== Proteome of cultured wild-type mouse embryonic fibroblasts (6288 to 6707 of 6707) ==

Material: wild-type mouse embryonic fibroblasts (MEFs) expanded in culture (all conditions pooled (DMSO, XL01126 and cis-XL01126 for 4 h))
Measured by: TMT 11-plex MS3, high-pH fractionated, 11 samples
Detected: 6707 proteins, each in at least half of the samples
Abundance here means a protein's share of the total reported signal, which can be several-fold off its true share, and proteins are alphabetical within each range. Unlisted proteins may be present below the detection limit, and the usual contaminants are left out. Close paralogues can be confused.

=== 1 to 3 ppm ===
Alpha-aminoadipic semialdehyde synthase, mitochondrial (Aass)
ATP-binding cassette sub-family B member 6 (Abcb6)
Alpha/beta hydrolase domain-containing protein 17A (Abhd17a/Abhd17c)
Ankyrin repeat and BTB/POZ domain-containing protein 2 (Abtb2)
Atypical chemokine receptor 3 (Ackr3)
Actin-related protein 8 (Actr8)
Activin receptor type-1 (Acvr1)
Adhesion G protein-coupled receptor A2 (Adgra2)
Adhesion G protein-coupled receptor L1 (Adgrl1)
1-acyl-sn-glycerol-3-phosphate acyltransferase epsilon (Agpat5)
Transcription factor Gibbin (Ahdc1)
Alpha-ketoglutarate-dependent dioxygenase alkB homolog 7, mitochondrial (Alkbh7)
ALS2 C-terminal-like protein (Als2cl)
Activating molecule in BECN1-regulated autophagy protein 1 (Ambra1)
Protein AMN1 homolog (Amn1)
Ankyrin-1 (Ank1)
AP-5 complex subunit beta-1 (Ap5b1)
Rho GTPase-activating protein 24 (Arhgap24)
Rho GTPase-activating protein 44 (Arhgap44)
Rho guanine nucleotide exchange factor 6 (Arhgef6)
AT-rich interactive domain-containing protein 4A (Arid4a)
Sarcoplasmic/endoplasmic reticulum calcium ATPase regulator ARLN (Arln)
Armadillo repeat-containing protein 5 (Armc5)
Arf-GAP with SH3 domain, ANK repeat and PH domain-containing protein 3 (Asap3)
Ankyrin repeat and SOCS box protein 6 (Asb6)
Histone-lysine N-methyltransferase ASH1L (Ash1l)
Cyclic AMP-dependent transcription factor ATF-2 (Atf2)
ATP synthase subunit C lysine N-methyltransferase (Atpsckmt)
Uncharacterized protein C1orf122 homolog (B1ARW8)
Beta-secretase 1 (Bace1)
Transcription regulator protein BACH1 (Bach1)
Bromodomain adjacent to zinc finger domain protein 2B (Baz2b)
BCLAF1 and THRAP3 family member 3 (Bclaf3)
Mitochondrial chaperone BCS1 (Bcs1l)
Bridging integrator 3 (Bin3)
Baculoviral IAP repeat-containing protein 2 (Birc2)
BCL2/adenovirus E1B 19 kDa protein-interacting protein 3 (Bnip3)
BolA-like protein 3 (Bola3)
Lys-63-specific deubiquitinase BRCC36-like (Brcc3dc)
Bromodomain-containing protein 8 (Brd8)
Bone marrow stromal antigen 2 (Bst2)
Mitotic checkpoint serine/threonine-protein kinase BUB1 (Bub1)
BUD13 homolog (Bud13)
Phospholipid transfer protein C2CD2L (C2cd2l)
Guanine nucleotide exchange factor C9orf72 homolog (C9orf72)
Voltage-dependent L-type calcium channel subunit beta-3 (Cacnb3)
Calcium homeostasis modulator protein 2 (Calhm2)
Coiled-coil domain-containing protein 32 (Ccdc32)
Monocyte differentiation antigen CD14 (Cd14)
Cadherin-1 (Cdh1)
Cyclin-dependent kinase 4 inhibitor C (Cdkn2c)
Centromere protein H (Cenph)
Centrosome-associated protein 350 (Cep350)
Cilia- and flagella-associated protein 97 (Cfap97)
Cell growth regulator with RING finger domain protein 1 (Cgrrf1)
Carbohydrate sulfotransferase 7 (Chst7)
Clusterin-associated protein 1 (Cluap1)
CCR4-NOT transcription complex subunit 8 (Cnot8)
Centlein (Cntln)
Coordinator of PRMT5 and differentiation stimulator (Coprs)
Casein kinase I isoform gamma-3 (Csnk1g3/Csnk1g2)
CWF19-like protein 2 (Cwf19l2)
Cytochrome P450 4V2 (Cyp4v2)
Cytohesin-1 (Cyth1)
DDB1- and CUL4-associated factor 6 (Dcaf6)
Protocadherin-16 (Dchs1)
GATOR1 complex protein DEPDC5 (Depdc5)
Diacylglycerol kinase alpha (Dgka)
Diacylglycerol kinase gamma (Dgkg)
Dixin (Dixdc1)
Protein kintoun (Dnaaf2)
Dedicator of cytokinesis protein 9 (Dock9)
Protein C-mannosyl-transferase DPY19L3 (Dpy19l3)
Kinetochore-associated protein DSN1 homolog (Dsn1)
Probable E3 ubiquitin-protein ligase DTX3 (Dtx3)
Cytoplasmic dynein 2 intermediate chain 2 (Dync2i2)
ER degradation-enhancing alpha-mannosidase-like protein 2 (Edem2)
Eukaryotic translation initiation factor 2-alpha kinase 3 (Eif2ak3)
Eukaryotic translation initiation factor 4E-binding protein 1 (Eif4ebp1)
Engulfment and cell motility protein 1 (Elmo1)
Bis(5'-adenosyl)-triphosphatase enpp4 (Enpp4/Enpp7)
Ectonucleotide pyrophosphatase/phosphodiesterase family member 5 (Enpp5)
Ectonucleoside triphosphate diphosphohydrolase 7 (Entpd7)
Separin (Espl1)
Exonuclease 3'-5' domain-containing protein 2 (Exd2)
Histone-lysine N-methyltransferase EZH1 (Ezh1)
Proteinase-activated receptor 1 (F2r)
Extracellular serine/threonine protein kinase FAM20C (Fam20c)
Fanconi anemia group G protein homolog (Fancg)
Fibulin-1 (Fbln1)
Fibrillin-2 (Fbn2)
F-box only protein 10 (Fbxo10)
F-BAR and double SH3 domains protein 1 (Fchsd1)
Leucine-rich repeat transmembrane protein FLRT3 (Flrt3)
Forkhead box protein O3 (Foxo3)
Alpha-(1,6)-fucosyltransferase (Fut8)
FXYD domain-containing ion transport regulator 6 (Fxyd6)
N-acetylgalactosaminyltransferase 7 (Galnt7)
Non-lysosomal glucosylceramidase (Gba2)
Glutathione hydrolase 7 (Ggt7)
Glucocorticoid modulatory element-binding protein 1 (Gmeb1)
Glycerol-3-phosphate acyltransferase 3 (Gpat3)
Protein Aster-A (Gramd1a)
GRAM domain-containing protein 2B (Gramd2b)
Gasdermin-D (Gsdmd)
Glutathione S-transferase kappa 1 (Gstk1)
Glycophorin-C (Gypc/Cntnap2)
GDNF-inducible zinc finger protein 1 (Gzf1)
Host cell factor 2 (Hcfc2)
Helicase POLQ-like (Helq)
Heparan-alpha-glucosaminide N-acetyltransferase (Hgsnat)
Holliday junction recognition protein (Hjurp)
Homeobox-containing protein 1 (Hmbox1)
Abasic site processing protein HMCES (Hmces)
Homeobox protein Hox-B4 (Hoxb4)
BLOC-2 complex member HPS5 (Hps5)
Heat shock 70 kDa protein 12B (Hspa12b)
Interferon-induced transmembrane protein 2 (Ifitm2)
Intraflagellar transport protein 43 homolog (Ift43)
Immunoglobulin superfamily DCC subclass member 4 (Igdcc4)
Interleukin-10 receptor subunit beta (Il10rb)
IQ motif and SEC7 domain-containing protein 2 (Iqsec2)
Iron-responsive element-binding protein 2 (Ireb2)
Protein Jade-3 (Jade3)
Protein jagged-1 (Jag1)
Protein JTB (Jtb)
KN motif and ankyrin repeat domain-containing protein 4 (Kank4)
KAT8 regulatory NSL complex subunit 1 (Kansl1)
KAT8 regulatory NSL complex subunit 3 (Kansl3)
Potassium voltage-gated channel subfamily KQT member 3 (Kcnq3)
BTB/POZ domain-containing protein KCTD15 (Kctd15)
BTB/POZ domain-containing protein KCTD21 (Kctd21)
Lysine-specific demethylase 3A (Kdm3a)
Lysine-specific demethylase 4C (Kdm4c)
Lysine-specific demethylase 5A (Kdm5a)
Uncharacterized protein KIAA0232 (Kiaa0232)
Kinesin-like protein KIF21B (Kif21b)
Krueppel-like factor 13 (Klf13)
Kelch-like protein 13 (Klhl13)
Leptin receptor gene-related protein (Leprot)
LLGL scribble cell polarity complex component 2 (Llgl2)
Lipase maturation factor 1 (Lmf1)
LIM domain transcription factor LMO4 (Lmo4)
Lysyl oxidase homolog 4 (Loxl4)
Lipopolysaccharide-responsive and beige-like anchor protein (Lrba)
Leucine-rich repeat and calponin homology domain-containing protein 4 (Lrch4)
Leucine-rich repeat-containing protein 1 (Lrrc1)
Leucine-rich repeat-containing protein 17 (Lrrc17)
U7 snRNA-associated Sm-like protein LSm11 (Lsm11)
U6 snRNA-associated Sm-like protein LSm3 (Lsm3)
Lymphocyte-specific protein 1 (Lsp1)
MAP3K12-binding inhibitory protein 1 (Mbip)
Membrane-bound glycerophospholipid O-acyltransferase 2 (Mboat2)
Mapk-regulated corepressor-interacting protein 1 (Mcrip1)
Chromatin modification-related protein MEAF6 (Meaf6)
Mediator of RNA polymerase II transcription subunit 13-like (Med13l)
Mediator of RNA polymerase II transcription subunit 31 (Med31)
Multiple epidermal growth factor-like domains protein 8 (Megf8)
Ribosome assembly protein METTL17, mitochondrial (Mettl17)
Max-binding protein MNT (Mnt)
Metal-response element-binding transcription factor 2 (Mtf2)
Methenyltetrahydrofolate synthase domain-containing protein (Mthfsd)
Peptide chain release factor 1-like, mitochondrial (Mtrf1l)
Myosin light chain 6B (Myl6b)
Myoneurin (Mynn)
Nucleus accumbens-associated protein 2 (Nacc2)
Neuron navigator 1 (Nav1)
Condensin-2 complex subunit D3 (Ncapd3)
Nck-associated protein 5-like (Nckap5l)
Nuclear receptor coactivator 6 (Ncoa6)
Nuclear factor related to kappa-B-binding protein (Nfrkb)
NHS-like protein 3 (Nhsl3)
Magnesium transporter NIPA1 (Nipa1)
Nucleoside diphosphate kinase, mitochondrial (Nme4)
Protein NPAT (Npat)
Nuclear receptor subfamily 2 group F member 6 (Nr2f6)
Nuclear respiratory factor 1 (Nrf1)
tRNA (cytosine(72)-C(5))-methyltransferase NSUN6 (Nsun6)
Protein N-terminal glutamine amidohydrolase (Ntaq1)
NT-3 growth factor receptor (Ntrk3)
Mimecan (Ogn)
Oligophrenin-1 (Ophn1)
ORM1-like protein 3 (Ormdl3)
OTU domain-containing protein 3 (Otud3)
OTU domain-containing protein 5 (Otud5)
Protein mono-ADP-ribosyltransferase PARP10 (Parp10)
Probable proline--tRNA ligase, mitochondrial (Pars2)
Beta-parvin (Parvb)
mRNA (2'-O-methyladenosine-N(6)-)-methyltransferase (Pcif1)
PCNA-associated factor (Pclaf)
Protein-L-isoaspartate O-methyltransferase domain-containing protein 2 (Pcmtd2)
High affinity cAMP-specific and IBMX-insensitive 3',5'-cyclic phosphodiesterase 8B (Pde8b)
Podoplanin (Pdpn)
Retrotransposon-derived protein PEG10 (Peg10)
Peroxisomal membrane protein PEX16 (Pex16)
PHD finger protein 21A (Phf21a)
PHD and RING finger domain-containing protein 1 (Phrf1)
E3 SUMO-protein ligase PIAS4 (Pias4)
PRKCA-binding protein (Pick1)
GPI-anchor transamidase component PIGU (Pigu)
GPI alpha-1,4-mannosyltransferase I, stabilizing subunit (Pigx)
Pituitary homeobox 2 (Pitx2)
E3 ubiquitin-protein ligase Praja-1 (Pja1)
Plakophilin-4 (Pkp4)
Pleckstrin homology domain-containing family H member 3 (Plekhh3)
Phospholipid phosphatase 2 (Plpp2)
Plexin-A2 (Plxna2/Plxna4)
POU domain, class 2, transcription factor 1 (Pou2f1)
Protein phosphatase PTC7 homolog (Pptc7)
PRELI domain-containing protein 1, mitochondrial (Prelid1)
PRELI domain containing protein 3B (Prelid3b)
Protein arginine N-methyltransferase 6 (Prmt6)
Proline-rich protein 12 (Prr12)
Proteasome subunit beta type-10 (Psmb10)
Phosphatidylserine synthase 2 (Ptdss2)
Prostaglandin G/H synthase 1 (Ptgs1)
6-pyruvoyl tetrahydrobiopterin synthase (Pts)
UPF0688 protein C1orf174 homolog (Q80WR5)
UPF0538 protein C2orf76 homolog (Q9CRW3)
Mitochondrial protein C2orf69 homolog (Q9D9H8)
Rab11 family-interacting protein 3 (Rab11fip3)
Ras-related protein Rab-27A (Rab27a)
Ras-related protein Rab-38 (Rab38)
Ras-related protein Rab-6B (Rab6b)
Retinoblastoma-associated protein (Rb1)
RCC1-like G exchanging factor-like protein (Rcc1l)
RNA exonuclease 1 homolog (Rexo1)
DNA-binding protein Rfx5 (Rfx5)
Inactive rhomboid protein 1 (Rhbdf1)
GTP-binding protein Rit1 (Rit1)
RING finger protein 11 (Rnf11)
E3 ubiquitin-protein ligase RNF126 (Rnf126)
E3 ubiquitin-protein ligase RNF135 (Rnf135)
E3 ubiquitin-protein ligase RNF26 (Rnf26)
Inactive tyrosine-protein kinase transmembrane receptor ROR1 (Ror1)
Lysine-specific demethylase 9 (Rsbn1)
Protein RUFY3 (Rufy3)
AP-4 complex accessory subunit RUSC2 (Rusc2)
SAC3 domain-containing protein 1 (Sac3d1)
Sterile alpha motif domain-containing protein 1 (Samd1)
Stearoyl-CoA desaturase 2 (Scd2/Scd4/Scd3/…)
Protein transport protein Sec61 subunit alpha isoform 2 (Sec61a2)
Serine incorporator 3 (Serinc3)
Histone-lysine N-methyltransferase SETD1B (Setd1b)
Probable helicase senataxin (Setx)
Protein Shroom3 (Shroom3)
Sialate O-acetylesterase (Siae)
Signal-induced proliferation-associated 1-like protein 1 (Sipa1l1)
Tyrosine-protein phosphatase non-receptor type substrate 1 (Sirpa)
Solute carrier family 23 member 2 (Slc23a2)
Mitochondrial coenzyme A transporter SLC25A42 (Slc25a42)
Long-chain fatty acid transport protein 6 (Slc27a6)
Equilibrative nucleoside transporter 3 (Slc29a3)
Proton myo-inositol cotransporter (Slc2a13)
Probable proton-coupled zinc antiporter SLC30A4 (Slc30a4)
Equilibrative nucleobase transporter 1 (Slc43a3)
U11/U12 small nuclear ribonucleoprotein 35 kDa protein (Snrnp35)
Transcription factor Sp2 (Sp2)
Protein Spindly (Spdl1)
Sphingosine kinase 2 (Sphk2)
28S rRNA (uridine-N(3))-methyltransferase (Spout1)
Sprouty-related, EVH1 domain-containing protein 1 (Spred1)
SURP and G-patch domain-containing protein 2 (Sugp2)
DNA repair protein SWI5 homolog (Swi5)
Pre-mRNA-splicing factor SYF2 (Syf2)
Synapsin-1 (Syn1)
Synemin (Synm)
KICSTOR complex protein SZT2 (Szt2)
Transcription initiation factor TFIID subunit 1 (Taf1)
Transcription initiation factor TFIID subunit 4B (Taf4b)
General receptor for phosphoinositides 1-associated scaffold protein (Tamalin)
Transport and Golgi organization 2 homolog (Tango2)
Antigen peptide transporter 1 (Tap1)
TBC1 domain family member 12 (Tbc1d12)
T-complex protein 11-like protein 2 (Tcp11l2)
Tyrosyl-DNA phosphodiesterase 2 (Tdp2)
AP-4 complex accessory subunit Tepsin (Tepsin)
Thrombospondin-4 (Thbs4)
TM2 domain-containing protein 2 (Tm2d2)
Delta(14)-sterol reductase TM7SF2 (Tm7sf2)
Transmembrane protein 87B (Tmem87b)
Tropomodulin-2 (Tmod2)
Torsin-4A (Tor4a)
Tubulin polyglutamylase complex subunit 1 (Tpgs1)
Tripartite motif-containing protein 44 (Trim44)
Transient receptor potential cation channel subfamily V member 2 (Trpv2)
Pseudouridylate synthase TRUB2, mitochondrial (Trub2)
Thiosulfate sulfurtransferase (Tst)
Tetratricopeptide repeat protein 17 (Ttc17)
Tetratricopeptide repeat protein 39C (Ttc39c)
TELO2-interacting protein 2 (Tti2)
Peroxisomal leader peptide-processing protease (Tysnd1)
Splicing factor U2AF 26 kDa subunit (U2af1l4)
Ubiquitin-conjugating enzyme E2 Q2 (Ube2q2)
Uridine-cytidine kinase 1 (Uck1)
Ceramide glucosyltransferase (Ugcg)
Ubiquitin carboxyl-terminal hydrolase 13 (Usp13)
Ubiquitin carboxyl-terminal hydrolase 28 (Usp28)
Ubiquitin carboxyl-terminal hydrolase 53 (Usp53)
USP6 N-terminal-like protein (Usp6nl)
Vesicle-associated membrane protein 2 (Vamp2)
Transcription cofactor vestigial-like protein 3 (Vgll3)
von Hippel-Lindau disease tumor suppressor (Vhl)
Vacuole membrane protein 1 (Vmp1)
WD repeat-containing protein 70 (Wdr70)
DNA repair protein complementing XP-C cells homolog (Xpc)
Zinc finger and BTB domain-containing protein 1 (Zbtb1)
Zinc finger and BTB domain-containing protein 22 (Zbtb22)
Zinc finger CCCH-type antiviral protein 1-like (Zc3hav1l)
Zinc finger CCHC domain-containing protein 7 (Zcchc7)
Palmitoyltransferase ZDHHC3 (Zdhhc3)
Protein zer-1 homolog (Zer1)
AN1-type zinc finger protein 2B (Zfand2b)
Zinc finger protein 57 (Zfp57)
Zinc finger FYVE domain-containing protein 21 (Zfyve21)
Zinc finger protein ZIC 1 (Zic1/Prdm6/Znf322/…)
Zinc finger MYND domain-containing protein 11 (Zmynd11)
Zinc finger protein 131 (Znf131)
Zinc finger protein 143 (Znf143)
Zinc finger protein 24 (Znf24)
E3 SUMO-protein ligase ZNF451 (Znf451)
Zinc finger protein 593 (Znf593)
Zinc finger protein 629 (Znf629)
Zinc finger protein 827 (Znf827)

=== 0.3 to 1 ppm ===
Disintegrin and metalloproteinase domain-containing protein 19 (Adam19)
Aldehyde dehydrogenase family 3 member B2 (Aldh3b2/Aldh3b3/Aldh3b1)
Adenine nucleotide translocase lysine N-methyltransferase (Antkmt)
Cyclic AMP-dependent transcription factor ATF-6 beta (Atf6b)
Bromodomain adjacent to zinc finger domain protein 2A (Baz2a)
BCL-6 corepressor (Bcor)
BEN domain-containing protein 3 (Bend3)
Protein bicaudal D homolog 1 (Bicd1)
Bridge-like lipid transfer protein family member 2 (Bltp2)
F-box/WD repeat-containing protein 1A (Btrc)
Caspase recruitment domain-containing protein 10 (Card10)
Cyclin-dependent kinase 14 (Cdk14)
CASP8 and FADD-like apoptosis regulator (Cflar)
Cold-inducible RNA-binding protein (Cirbp)
H(+)/Cl(-) exchange transporter 6 (Clcn6)
Dual specificity protein kinase CLK3 (Clk3)
Circadian locomoter output cycles protein kaput (Clock)
Cytochrome c oxidase assembly factor 4 homolog, mitochondrial (COA4)
DENN domain-containing protein 1B (Dennd1b)
2-(3-amino-3-carboxypropyl)histidine synthase subunit 1 (Dph1)
Dihydropyrimidinase-related protein 4 (Dpysl4)
Probable E3 ubiquitin-protein ligase DTX2 (Dtx2)
Protein ECT2 (Ect2)
EP300-interacting inhibitor of differentiation 2 (Eid2)
Fatty-acid amide hydrolase 1 (Faah)
rRNA-processing protein FCF1 homolog (Fcf1)
Galactocerebrosidase (Galc)
Growth arrest-specific protein 6 (Gas6)
Gametogenetin-binding protein 2 (Ggnbp2)
DNA replication complex GINS protein PSF2 (Gins2)
GON-4-like protein (Gon4l)
Hyccin 2 (Hycc2)
Interferon gamma receptor 1 (Ifngr1)
Intraflagellar transport protein 88 homolog (Ift88)
Lysine-specific demethylase 4B (Kdm4b)
La-related protein 6 (Larp6)
Lysophosphatidic acid receptor 1 (Lpar1)
Leucine-rich repeats and immunoglobulin-like domains protein 3 (Lrig3)
Mitogen-activated protein kinase kinase kinase kinase 2 (Map4k2)
N6-Methyl-AMP deaminase (Mapda)
Mitogen-activated protein kinase-binding protein 1 (Mapkbp1)
Major facilitator superfamily domain-containing protein 8 (Mfsd8)
E3 ubiquitin-protein ligase MIB2 (Mib2)
Mesoderm induction early response protein 2 (Mier2)
Protein MMS22-like (Mms22l)
Multivesicular body subunit 12B (Mvb12b)
Asparaginyl-tRNA synthetase (Nars2)
Nuclear factor of activated T-cells, cytoplasmic 3 (Nfatc3)
Ninein (Nin)
Nicotinamide riboside kinase 1 (Nmrk1)
Nucleolar and spindle-associated protein 1 (Nusap1)
Proton-activated chloride channel (Pacc1)
Phytanoyl-CoA dioxygenase, peroxisomal (Phyh)
Probable thioesterase PNKD (Pnkd)
Protection of telomeres protein 1 (Pot1)
Protein phosphatase 1 regulatory subunit 15B (Ppp1r15b)
Serine/threonine-protein phosphatase 2A regulatory subunit B'' subunit gamma (Ppp2r3c)
UPF0500 protein C1orf216 homolog (Q8BP99)
R3H domain-containing protein 4 (R3hdm4)
GTP-binding protein REM 1 (Rem1)
Arginine-glutamic acid dipeptide repeats protein (Rere)
Repulsive guidance molecule B (Rgmb)
E3 ubiquitin-protein ligase RING1 (Ring1)
E3 ubiquitin-protein ligase RNF115 (Rnf115)
Roundabout homolog 2 (Robo2)
Protein Shroom4 (Shroom4)
Single-minded homolog 2 (Sim2)
Signal-induced proliferation-associated 1-like protein 3 (Sipa1l3)
SKA complex subunit 3 (Ska3)
Src kinase-associated phosphoprotein 2 (Skap2)
Anion exchange protein 2 (Slc4a2)
Spindle and centriole-associated protein 1 (Spice1)
Sterol regulatory element-binding protein 1 (Srebf1)
STE20-related kinase adapter protein alpha (Strada)
TAF5-like RNA polymerase II p300/CBP-associated factor-associated factor 65 kDa subunit 5L (Taf5l)
Testis-expressed protein 15 (Tex15)
Endosomal/lysosomal proton channel TMEM175 (Tmem175)
Tonsoku-like protein (Tonsl)
tRNA wybutosine-synthesizing protein 3 homolog (Tyw3)
Ubinuclein-1 (Ubn1)
UBX domain-containing protein 8 (Ubxn8)
Ubiquinol-cytochrome c reductase complex assembly factor 4 (Uqcc4)
Intermembrane lipid transfer protein VPS13B (Vps13b)
Zinc finger and BTB domain-containing protein 3 (Zbtb3)
Zinc finger protein 292 (Zfp292)
Abscission/NoCut checkpoint regulator (Zfyve19)
Protrudin (Zfyve27)
Zinc finger protein with KRAB and SCAN domains 3 (Zkscan3)
Zinc finger protein 280D (Znf280d)

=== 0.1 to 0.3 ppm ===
CREB-regulated transcription coactivator 2 (Crtc2)
Protein fem-1 homolog A-A (Fem1aa/Fem1al)
Forkhead box protein N3 (Foxn3)
E3 ubiquitin-protein ligase RAD18 (Rad18)
E3 ubiquitin-protein ligase RNF168 (Rnf168)
Protein timeless homolog (Timeless)

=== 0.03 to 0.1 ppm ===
Transmembrane gamma-carboxyglutamic acid protein 4 (Prrg4)